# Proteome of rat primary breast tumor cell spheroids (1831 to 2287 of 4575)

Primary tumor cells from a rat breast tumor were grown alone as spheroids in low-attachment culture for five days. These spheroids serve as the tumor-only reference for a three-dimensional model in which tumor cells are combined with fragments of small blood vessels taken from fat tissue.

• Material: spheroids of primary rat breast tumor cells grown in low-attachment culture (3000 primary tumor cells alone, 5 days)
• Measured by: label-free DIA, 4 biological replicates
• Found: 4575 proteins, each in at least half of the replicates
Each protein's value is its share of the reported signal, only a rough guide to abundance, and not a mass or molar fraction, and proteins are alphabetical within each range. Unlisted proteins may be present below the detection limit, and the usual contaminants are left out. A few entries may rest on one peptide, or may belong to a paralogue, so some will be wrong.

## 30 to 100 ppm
• Abcd3 (ATP-binding cassette sub-family D member 3)
• Abcf1 (ATP-binding cassette sub-family F member 1)
• Abcf2 (ATP binding cassette subfamily F member 2)
• Abcf3 (ATP-binding cassette sub-family F member 3)
• Abi1 (Abl interactor 1)
• AC139642.2 (Translation machinery associated 7 homolog)
• Acad11 (Acyl-CoA dehydrogenase family member 11)
• Acap2 (Arf-GAP with coiled-coil, ANK repeat and PH domain-containing protein 2)
• Acot13 (Acyl-CoA thioesterase 13)
• Acox1 (Peroxisomal acyl-coenzyme A oxidase 1)
• Acoxl (Acyl-coenzyme A oxidase)
• Acsl5 (Long-chain-fatty-acid--CoA ligase 5)
• Actl6a (Actin-like 6A)
• Acyp1 (Acylphosphatase)
• Adk (Adenosine kinase)
• Ago2 (Protein argonaute-2)
• Aip (AH receptor-interacting protein)
• Ak4 (Adenylate kinase 4, mitochondrial)
• Aldh3a2 (Aldehyde dehydrogenase family 3 member A2)
• Amy1 (Alpha-amylase)
• Ankrd17 (Ankyrin repeat domain 17)
• Ap1s1 (AP complex subunit sigma)
• Ap3b1 (AP-3 complex subunit beta)
• Ap3m1 (AP-3 complex subunit mu-1)
• Ap3s1 (Adaptor related protein complex 3 subunit sigma 1)
• Apoo (MICOS complex subunit)
• Arfgap1 (ADP-ribosylation factor GTPase-activating protein 1)
• Arhgef2 (Rho guanine nucleotide exchange factor 2)
• Arl15 (ADP-ribosylation factor like GTPase 15)
• Armc1 (Armadillo repeat-containing protein 1)
• Asl (Argininosuccinate lyase)
• Aspscr1 (ASPSCR1 tether for SLC2A4, UBX domain containing)
• Atad3a (ATPase family AAA domain-containing protein 3A)
• Atp2b1 (Plasma membrane calcium-transporting ATPase 1)
• Atp6v0a1 (V-type proton ATPase 116 kDa subunit a 1)
• Atp6v1h (V-type proton ATPase subunit H)
• Baiap2 (BAR/IMD domain-containing adapter protein 2)
• Bcap29 (B-cell receptor-associated protein)
• Bckdha (2-oxoisovalerate dehydrogenase subunit alpha, mitochondrial)
• Bckdhb (2-oxoisovalerate dehydrogenase subunit beta, mitochondrial)
• Brox (BRO1 domain-containing protein BROX)
• Bst1 (ADP-ribosyl cyclase/cyclic ADP-ribose hydrolase 2)
• C1qtnf3 (C1q and TNF related 3)
• C1qtnf5 (Complement C1q tumor necrosis factor-related protein 5)
• Cab39 (Calcium binding protein 39)
• Camk1 (Calcium/calmodulin-dependent protein kinase type 1)
• Capn1 (Calpain-1 catalytic subunit)
• Carm1 (Histone-arginine methyltransferase CARM1)
• Cars1 (cysteine--tRNA ligase)
• Cbx1 (Chromobox 1)
• Ccdc6 (Coiled-coil domain containing 6)
• Ccdc93 (Coiled-coil domain-containing protein 93)
• Ccs (Copper chaperone for superoxide dismutase)
• Ccz1 (CCZ1 homolog B, vacuolar protein trafficking and biogenesis associated)
• Cd59 (CD59 glycoprotein)
• Cdk5 (Cyclin-dependent kinase 5)
• Celf1 (CUGBP Elav-like family member 1)
• Cep170 (Centrosomal protein 170)
• Cers5 (Ceramide synthase 5)
• Clmp (CXADR-like membrane protein)
• Clpx (ATP-dependent clpX-like chaperone, mitochondrial)
• Cmc1 (COX assembly mitochondrial protein)
• Cnp (2',3'-cyclic-nucleotide 3'-phosphodiesterase)
• Coa7 (Cytochrome c oxidase assembly factor 7)
• Col15a1 (Collagen type XV alpha 1 chain)
• Col1a2 (Collagen alpha-2(I) chain)
• Col4a3 (Collagen type IV alpha 3 chain)
• Col6a3 (Collagen type VI alpha 3 chain)
• Commd2 (COMM domain containing 2)
• Commd4 (COMM domain containing 4)
• Comtd1 (Catechol-O-methyltransferase domain containing 1)
• Cops7a (COP9 signalosome subunit 7A)
• Cops8 (COP9 signalosome complex subunit 8)
• Coro1b (Coronin-1B)
• Coro1c (Coronin)
• Cpne3 (Copine 3)
• Cpox (Oxygen-dependent coproporphyrinogen-III oxidase, mitochondrial)
• Cpt2 (Carnitine O-palmitoyltransferase 2, mitochondrial)
• Cr1l (Complement component receptor 1-like protein)
• Cryz (Quinone oxidoreductase)
• Csk (Tyrosine-protein kinase CSK)
• Cstf2 (Cleavage stimulation factor, 3' pre-RNA subunit 2)
• Ctnnbl1 (Beta-catenin-like protein 1)
• Ctps2 (CTP synthase 2)
• Ctsh (Pro-cathepsin H)
• Cul2 (Cullin 2)
• Cyfip1 (Cytoplasmic FMR1-interacting protein)
• Cyp20a1 (Cytochrome P450 20A1)
• Cyrib (CYFIP related Rac1 interactor B)
• Czib (CXXC motif containing zinc binding protein)
• Dcakd (Dephospho-CoA kinase domain-containing protein)
• Dcps (m7GpppX diphosphatase)
• Dctn3l1 (Dynactin 3-like 1)
• Dcun1d1 (DCN1-like protein)
• Ddah2 (Putative hydrolase DDAH2)
• Ddr2 (receptor protein-tyrosine kinase)
• Ddx39a (ATP-dependent RNA helicase DDX39A)
• Dera (deoxyribose-phosphate aldolase)
• Dhfr (Dihydrofolate reductase)
• Dhps (Deoxyhypusine synthase)
• Dhrs1 (Dehydrogenase/reductase 1)
• Dnajc13 (DnaJ heat shock protein family (Hsp40) member C13)
• Dnajc3 (DnaJ homolog subfamily C member 3)
• Dnajc8 (DnaJ homolog subfamily C member 8)
• Dock7 (Dedicator of cytokinesis 7)
• Dusp3 (Dual specificity protein phosphatase)
• Dynll1 (Dynein light chain 1, cytoplasmic)
• Ebp (3-beta-hydroxysteroid-Delta(8),Delta(7)-isomerase)
• Edc4 (Enhancer of mRNA-decapping protein 4)
• Ednrb (Endothelin receptor type B)
• Eef1e1 (Eukaryotic translation elongation factor 1 epsilon 1)
• Efhd2 (EF-hand domain-containing protein D2)
• Efl1 (Elongation factor like GTPase 1)
• Eif2ak2 (Interferon-induced, double-stranded RNA-activated protein kinase)
• Eif2b3 (Translation initiation factor eIF2B subunit gamma)
• Eif4g2 (Eukaryotic translation initiation factor 4, gamma 2)
• Eif5b (Eukaryotic translation initiation factor 5B)
• Elp1 (Elongator complex protein 1)
• Emc4 (ER membrane protein complex subunit 4)
• Emc6 (ER membrane protein complex subunit 6)
• ENSRNOG00000064847 (MICOS complex subunit MIC13)
• ENSRNOG00000068816 (39S ribosomal protein L50, mitochondrial)
• Entpd5 (Ectonucleoside triphosphate diphosphohydrolase 5)
• Epb41l2 (Erythrocyte membrane protein band 4.1-like 2)
• Eps15l1 (Epidermal growth factor receptor pathway substrate 15-like 1)
• Erlin2 (Erlin-2)
• Ethe1 (ETHE1, persulfide dioxygenase)
• F9 (Coagulation factor IX)
• Fam210a (Protein FAM210A)
• Fam50a (Family with sequence similarity 50, member A)
• Fbxo6 (F-box only protein 6)
• Fdx1 (Adrenodoxin, mitochondrial)
• Fermt2 (FERM domain containing kindlin 2)
• Fhip2a (FHF complex subunit HOOK interacting protein 2A)
• Fkbp5 (peptidylprolyl isomerase)
• Flad1 (FAD synthase)
• Fmod (Fibromodulin)
• Fnta (Protein farnesyltransferase/geranylgeranyltransferase type-1 subunit alpha)
• Ftl1 (Ferritin light chain 1)
• Fubp3 (Far upstream element binding protein 3)
• Fuca2 (Plasma alpha-L-fucosidase)
• Fundc2 (FUN14 domain containing 2)
• Fxr2 (FMR1 autosomal homolog 2)
• Gale (UDP-glucose 4-epimerase)
• Gbe1 (1,4-alpha-glucan branching enzyme)
• Gcdh (Glutaryl-CoA dehydrogenase)
• Gclc (Glutamate--cysteine ligase catalytic subunit)
• Get4 (Guided entry of tail-anchored proteins factor 4)
• Gga1 (Golgi associated, gamma adaptin ear containing, ARF binding protein 1)
• Ghitm (Growth hormone-inducible transmembrane protein)
• Gid8 (GID complex subunit 8 homolog)
• Glg1 (Golgi apparatus protein 1)
• Gmppa (Mannose-1-phosphate guanylyltransferase regulatory subunit alpha)
• Gmppb (GDP-mannose pyrophosphorylase B)
• Gna13 (Guanine nucleotide-binding protein subunit alpha-13)
• Gnb4 (Guanine nucleotide-binding protein subunit beta-4)
• Gng5 (Guanine nucleotide-binding protein G(I)/G(S)/G(O) subunit gamma-5)
• Golga2 (Golgin subfamily A member 2)
• Golgb1 (Golgin B1)
• Golt1b (Golgi transport 1B)
• Gopc (Golgi associated PDZ and coiled-coil motif containing)
• Gorasp1 (Golgi reassembly-stacking protein 1)
• Gps1 (COP9 signalosome complex subunit 1)
• Grb2 (Growth factor receptor-bound protein 2)
• Grsf1 (G-rich RNA sequence binding factor 1)
• Gsk3b (Glycogen synthase kinase-3 beta)
• Gspt2 (G1 to S phase transition 2)
• H2az1 (Histone H2A.Z)
• H6pd (Hexose-6-phosphate dehydrogenase (glucose 1-dehydrogenase))
• Hars2 (histidine--tRNA ligase)
• Hdgfl2 (Hepatoma-derived growth factor-related protein 2)
• Hdgfl3 (Hepatoma-derived growth factor-related protein 3)
• Hebp2 (Heme binding protein 2)
• Herc4 (Probable E3 ubiquitin-protein ligase HERC4)
• Higd1a (HIG1 domain family member 1A, mitochondrial)
• Hmga2 (High mobility group AT-hook 2)
• Hmgcl (Hydroxymethylglutaryl-CoA lyase, mitochondrial)
• Hmgn5 (High mobility group nucleosome-binding domain-containing protein 5)
• Hnrnpll (Heterogeneous nuclear ribonucleoprotein L-like)
• Hnrnpm (Heterogeneous nuclear ribonucleoprotein M)
• Hs1bp3 (HCLS1 binding protein 3)
• Htatip2 (Protein HTATIP2)
• Htra2 (HtrA serine peptidase 2)
• Igf2 (Insulin-like growth factor 2)
• Igf2bp1 (Insulin-like growth factor 2 mRNA-binding protein 1)
• Impa2 (Inositol monophosphatase 2)
• Inhca (Similar to RIKEN cDNA 1300017J02)
• Irgm (Immunity-related GTPase family M protein)
• Isca2 (Iron-sulfur cluster assembly 2)
• Iscu (Iron-sulfur cluster assembly enzyme)
• Isg15 (ISG15 ubiquitin-like modifier)
• Jmjd7 (Jumonji domain containing 7)
• Kank2 (KN motif and ankyrin repeat domain-containing protein 2)
• Kpna4 (Karyopherin subunit alpha 4)
• Kpna6 (Importin subunit alpha)
• Lama1 (Laminin subunit alpha 1)
• Larp1 (La ribonucleoprotein 1, translational regulator)
• Lats2 (Large tumor suppressor kinase 2)
• Lbr (Delta(14)-sterol reductase LBR)
• Lhpp (Phospholysine phosphohistidine inorganic pyrophosphate phosphatase)
• Lima1 (LIM domain and actin-binding protein 1)
• Lnpk (Endoplasmic reticulum junction formation protein lunapark)
• LOC100911361 (Heterogeneous nuclear ribonucleoprotein A3-like)
• LOC314140 (ribose-phosphate diphosphokinase)
• Lpcat2 (Lysophosphatidylcholine acyltransferase 2)
• Lpl (Lipoprotein lipase)
• Lrrc47 (Leucine rich repeat containing 47)
• Lrrc58 (Leucine rich repeat containing 58)
• Lrrfip1 (Leucine-rich repeat flightless-interacting protein 1)
• Lsm3 (U6 snRNA-associated Sm-like protein LSm3)
• Ltn1 (E3 ubiquitin-protein ligase listerin)
• Luc7l2 (LUC7-like 2 pre-mRNA splicing factor)
• Lzic (Protein LZIC)
• Maged2 (MAGE family member D2)
• Manba (Beta-mannosidase)
• Map6 (Microtubule-associated protein 6)
• Mapk9 (Mitogen-activated protein kinase 9)
• Mavs (Mitochondrial antiviral-signaling protein)
• Mboat7 (Membrane bound O-acyltransferase domain containing 7-like 1)
• Mcm3 (DNA replication licensing factor MCM3)
• Mcm6 (DNA replication licensing factor MCM6)
• Mcm7 (DNA replication licensing factor MCM7)
• Mettl13 (EEF1A lysine and N-terminal methyltransferase)
• Mfn2 (Mitofusin-2)
• Mia2 (MIA SH3 domain ER export factor 2)
• Micu1 (Calcium uptake protein 1, mitochondrial)
• Mien1 (Migration and invasion enhancer 1)
• Mlycd (Malonyl-CoA decarboxylase, mitochondrial)
• Mmp13 (Collagenase 3)
• Mob4 (MOB-like protein phocein)
• Morf4l2 (Mortality factor 4-like protein 2)
• Mrpl13 (Mitochondrial ribosomal protein L13)
• Mrpl15 (39S ribosomal protein L15, mitochondrial)
• Mrps22 (Mitochondrial ribosomal protein S22)
• Mrps35 (Mitochondrial ribosomal protein S35)
• Mrps5 (Mitochondrial ribosomal protein S5)
• Mt-atp8 (ATP synthase F(0) complex subunit 8)
• Mt-co1 (Cytochrome c oxidase subunit 1)
• Mthfs (5-formyltetrahydrofolate cyclo-ligase)
• Mtx1 (Metaxin 1)
• Mtx2 (Metaxin 2)
• Mycbp (Myc binding protein)
• Myl12b (Myosin regulatory light chain 12B)
• Naa10 (N-terminal amino-acid N(alpha)-acetyltransferase NatA)
• Nae1 (NEDD8-activating enzyme E1 regulatory subunit)
• Nasp (Nuclear autoantigenic sperm protein)
• Ncald (Neurocalcin-delta)
• Nckap1 (Nck-associated protein 1)
• Ndrg1 (Protein NDRG1)
• Ndufa5 (NADH dehydrogenase [ubiquinone] 1 alpha subcomplex subunit 5)
• Ndufb7 (NADH dehydrogenase [ubiquinone] 1 beta subcomplex subunit 7)
• Ndufc2 (NADH dehydrogenase [ubiquinone] 1 subunit C2)
• Ndufs3 (NADH dehydrogenase [ubiquinone] iron-sulfur protein 3, mitochondrial)
• Nek9 (NIMA-related kinase 9)
• Nemf (Nuclear export mediator factor)
• Nfix (Nuclear factor 1)
• Nfs1 (Cysteine desulfurase)
• Nfu1 (NFU1 iron-sulfur cluster scaffold homolog, mitochondrial)
• Nisch (Nischarin)
• Nono (Non-POU domain-containing octamer-binding protein)
• Npepl1 (Aminopeptidase-like 1)
• Npl (N-acetylneuraminate lyase)
• Nrdc (Nardilysin)
• Nsun2 (tRNA (cytosine(34)-C(5))-methyltransferase)
• Ntpcr (Nucleoside-triphosphatase, cancer-related)
• Nubp2 (Cytosolic Fe-S cluster assembly factor NUBP2)
• Nudt16 (Nudix hydrolase 16)
• Nudt4 (Diphosphoinositol polyphosphate phosphohydrolase 2)
• Ogfr (Opioid growth factor receptor)
• Os9 (Protein OS-9)
• Osbp (Oxysterol-binding protein)
• Pacsin2 (Protein kinase C and casein kinase substrate in neurons 2 protein)
• Paip2 (Polyadenylate-binding protein-interacting protein 2)
• Pbdc1 (Polysaccharide biosynthesis domain containing 1)
• Pbxip1 (Pre-B-cell leukemia transcription factor-interacting protein 1)
• Pc (Pyruvate carboxylase, mitochondrial)
• Pcca (Propionyl-CoA carboxylase alpha chain, mitochondrial)
• Pck2 (phosphoenolpyruvate carboxykinase (GTP))
• Pde6d (Retinal rod rhodopsin-sensitive cGMP 3',5'-cyclic phosphodiesterase subunit delta)
• Pdlim4 (PDZ and LIM domain protein 4)
• Pdlim7 (PDZ and LIM domain protein 7)
• Pdxdc1 (Pyridoxal-dependent decarboxylase domain containing 1)
• Pef1 (Peflin)
• Pgam5 (Serine/threonine-protein phosphatase PGAM5, mitochondrial)
• Pglyrp2 (Peptidoglycan recognition protein 2)
• Pgp (Glycerol-3-phosphate phosphatase)
• Pi4k2a (Phosphatidylinositol 4-kinase type 2-alpha)
• Pithd1 (PITH domain containing 1)
• Pitpnc1 (Phosphatidylinositol transfer protein, cytoplasmic 1)
• Pkd2 (Polycystin 2, transient receptor potential cation channel)
• Pkig (cAMP-dependent protein kinase inhibitor gamma)
• Plcg1 (1-phosphatidylinositol 4,5-bisphosphate phosphodiesterase gamma-1)
• Pls1 (Plastin 1)
• Pnpla7 (Patatin-like phospholipase domain-containing protein 7)
• Pofut1 (GDP-fucose protein O-fucosyltransferase 1)
• Pomgnt1 (Protein O-linked-mannose beta-1,2-N-acetylglucosaminyltransferase 1)
• Ppat (Amidophosphoribosyltransferase)
• Ppih (Peptidyl-prolyl cis-trans isomerase)
• Ppm1f (Protein phosphatase 1F)
• Ppp1cc (Serine/threonine-protein phosphatase PP1-gamma catalytic subunit)
• Ppp1r7 (Protein phosphatase 1 regulatory subunit 7)
• Ppp2r5d (Serine/threonine-protein phosphatase 2A 56 kDa regulatory subunit)
• Ppp5c (Serine/threonine-protein phosphatase 5)
• Ppp6c (Serine/threonine-protein phosphatase 6 catalytic subunit)
• Ppt1 (Palmitoyl-protein thioesterase 1)
• Prkaca (cAMP-dependent protein kinase catalytic subunit alpha)
• Prkag1 (5'-AMP-activated protein kinase subunit gamma-1)
• Prkar2b (cAMP-dependent protein kinase type II-beta regulatory subunit)
• Prpf19 (Pre-mRNA-processing factor 19)
• Prrx1 (Paired mesoderm homeobox protein 1)
• Prune1 (Exopolyphosphatase PRUNE1)
• Psmf1 (Proteasome inhibitor PI31 subunit)
• Ptbp3 (Polypyrimidine tract-binding protein 3)
• Ptp4a2 (Protein tyrosine phosphatase type IVA 2)
• Ptpn11 (Tyrosine-protein phosphatase non-receptor type 11)
• Ptpn23 (Tyrosine-protein phosphatase non-receptor type 23)
• Ptpn9 (Tyrosine-protein phosphatase non-receptor type 9)
• Ptrh2 (aminoacyl-tRNA hydrolase)
• Qng1 (Queuosine salvage protein)
• Qsox2 (Sulfhydryl oxidase)
• Rab11fip5 (RAB11 family interacting protein 5)
• Rab38 (Ras-related protein Rab)
• Rab3a (Ras-related protein Rab-3A)
• Rab3gap1 (Rab3 GTPase-activating protein catalytic subunit)
• Rab5a (Ras-related protein Rab-5A)
• Rab5if (RAB5 interacting factor)
• Rab8b (Ras-related protein Rab-8B)
• Rabggta (Geranylgeranyl transferase type-2 subunit alpha)
• Rabif (Guanine nucleotide exchange factor MSS4)
• Ranbp3 (RAN binding protein 3)
• Rap2c (Ras-related protein Rap-2)
• Raver1 (Ribonucleoprotein PTB-binding 1)
• Rbbp9 (Serine hydrolase RBBP9)
• Rbm14 (RNA binding motif protein 14)
• Rdh11 (NADP-retinol dehydrogenase)
• Reep6 (Receptor expression-enhancing protein 6)
• Rnf13 (E3 ubiquitin-protein ligase RNF13)
• Rock1 (Rho-associated protein kinase 1)
• Rpe (Ribulose-phosphate 3-epimerase)
• Rprd1b (Regulation of nuclear pre-mRNA domain-containing protein)
• Rwdd1 (RWD domain-containing protein 1)
• Rwdd4 (RWD domain-containing protein 4)
• Sart3 (Spliceosome associated factor 3, U4/U6 recycling protein)
• Scfd2 (Sec1 family domain containing 2)
• Scrn1 (Secernin-1)
• Scrn3 (Secernin 3)
• Scyl2 (SCY1 like pseudokinase 2)
• Sdf4 (45 kDa calcium-binding protein)
• Sdhc (Succinate dehydrogenase cytochrome b560 subunit, mitochondrial)
• Sec23ip (SEC23 interacting protein)
• Sec24a (SEC24 homolog A, COPII coat complex component)
• Sec24b (SEC24 homolog B, COPII coat complex component)
• Sel1l (Protein sel-1 homolog 1)
• Septin3 (Neuronal-specific septin-3)
• Serinc1 (Serine incorporator 1)
• Sf3b3 (Splicing factor 3b, subunit 3)
• Sh3kbp1 (SH3 domain-containing kinase-binding protein 1)
• Sik3 (non-specific serine/threonine protein kinase)
• Skic2 (Ski2 like RNA helicase)
• Slc12a9 (Solute carrier family 12 member 9)
• Slc16a3 (Monocarboxylate transporter 4)
• Slc27a4 (Solute carrier family 27 member 4)
• Slc33a1 (Acetyl-coenzyme A transporter 1)
• Slc41a2 (Solute carrier family 41 member)
• Smim20 (Small integral membrane protein 20)
• Smpd2 (Sphingomyelin phosphodiesterase 2)
• Snapin (SNARE-associated protein Snapin)
• Snf8 (Vacuolar-sorting protein SNF8)
• Sntb1 (Syntrophin, beta 1)
• Snu13 (NHP2-like protein 1)
• Snx7 (Sorting nexin 7)
• Soat1 (Sterol O-acyltransferase 1)
• Sod3 (Extracellular superoxide dismutase [Cu-Zn])
• Spns1 (Protein spinster homolog 1)
• Spp2 (Secreted phosphoprotein 24)
• Spryd4 (SPRY domain-containing protein 4)
• Sptan1 (Spectrin alpha chain, non-erythrocytic 1)
• Sqstm1 (Sequestosome-1)
• Srp19 (Signal recognition particle 19 kDa protein)
• Srpra (SRP receptor subunit alpha)
• Srrt (Arsenite-resistance protein 2)
• Srsf7 (Serine and arginine rich splicing factor 7)
• Ssbp1 (Single-stranded DNA-binding protein, mitochondrial)
• Stat6 (Signal transducer and activator of transcription)
• Stoml2 (Stomatin-like protein 2, mitochondrial)
• Strn (Striatin)
• Stx7 (Syntaxin-7)
• Sumo1 (Small ubiquitin-related modifier 1)
• Supt5h (Transcription elongation factor SPT5)
• Syap1 (Synapse associated protein 1)
• Syvn1 (Synoviolin 1)
• Tbl1x (Transducin (beta)-like 1 X-linked)
• Tcirg1 (V-type proton ATPase subunit a)
• Tgfb1i1 (Transforming growth factor beta-1-induced transcript 1 protein)
• Thbd (Thrombomodulin)
• Thbs2 (Thrombospondin 2)
• Tial1 (Tia1 cytotoxic granule-associated RNA binding protein-like 1)
• Timm10 (Mitochondrial import inner membrane translocase subunit Tim10)
• Timm9 (Mitochondrial import inner membrane translocase subunit Tim9)
• Timp2 (Metalloproteinase inhibitor 2)
• Tmbim6 (Bax inhibitor 1)
• Tmed1 (Transmembrane emp24 domain-containing protein 1)
• Tmem109 (Voltage-gated monoatomic cation channel TMEM109)
• Tmem120a (Transmembrane protein 120A)
• Tmem123 (Porimin)
• Tmem167b (Protein kish)
• Tmem214 (Transmembrane protein 214)
• Tmem230 (Transmembrane protein 230)
• Tmem263 (Transmembrane protein 263)
• Tmx2 (Thioredoxin-related transmembrane protein 2)
• Tnpo2 (Transportin 2)
• Tollip (Toll-interacting protein)
• Tom1 (Target of myb1 membrane trafficking protein)
• Tomm22 (Mitochondrial import receptor subunit TOM22 homolog)
• Tor1aip2 (Torsin-1A-interacting protein 2)
• Tpp2 (Tripeptidyl-peptidase 2)
• Trappc1 (Trafficking protein particle complex subunit 1)
• Trappc12 (Trafficking protein particle complex subunit 12)
• Trappc2l (Trafficking protein particle complex subunit 2-like protein)
• Trappc6b (Trafficking protein particle complex subunit 6B)
• Trim47 (Tripartite motif-containing 47)
• Trmt1 (tRNA (guanine(26)-N(2))-dimethyltransferase)
• Ttgn1 (Trans-Golgi network integral membrane protein TGN38)
• Tubgcp2 (Gamma-tubulin complex component)
• U2af1 (U2 small nuclear RNA auxiliary factor 1)
• U2af2 (Splicing factor U2AF subunit)
• Uba6 (E1 ubiquitin-activating enzyme)
• Ubap2 (Ubiquitin-associated protein 2)
• Ube2r2 (Ubiquitin-conjugating enzyme E2R 2)
• Ube2z (Ubiquitin-conjugating enzyme E2 Z)
• Ubl4a (Ubiquitin-like protein 4A)
• Ubqln2 (Ubiquilin 2)
• Ubqln4 (Ubiquilin 4)
• Ubr4 (E3 ubiquitin-protein ligase UBR4)
• Uchl1 (Ubiquitin carboxyl-terminal hydrolase isozyme L1)
• Ufl1 (E3 UFM1-protein ligase 1)
• Ugt1a6 (UDP-glucuronosyltransferase 1A6)
• Unc45a (Protein unc-45 homolog A)
• Upf1 (UPF1, RNA helicase and ATPase)
• Uqcrq (Cytochrome b-c1 complex subunit 8)
• Urod (Uroporphyrinogen decarboxylase)
• Usp15 (Ubiquitin carboxyl-terminal hydrolase 15)
• Usp7 (Ubiquitin carboxyl-terminal hydrolase 7)
• Utrn (Utrophin)
• Vamp7 (Vesicle-associated membrane protein 7)
• Vasn (Vasorin)
• Vmp1 (Vacuole membrane protein 1)
• Vps45 (Vacuolar protein sorting-associated protein 45)
• Wasf2 (Wiskott-Aldrich syndrome protein family member)
• Wbp2 (WW domain-binding protein 2)
• Wls (Protein wntless homolog)
• Wnk1 (Serine/threonine-protein kinase WNK1)
• Xxylt1 (Xyloside xylosyltransferase 1)
• Yap1 (Transcriptional coactivator YAP1)
• Zfpl1 (Zinc finger protein-like 1)
• Znrd2 (Zinc ribbon domain containing 2)
• Zpr1 (ZPR1 zinc finger)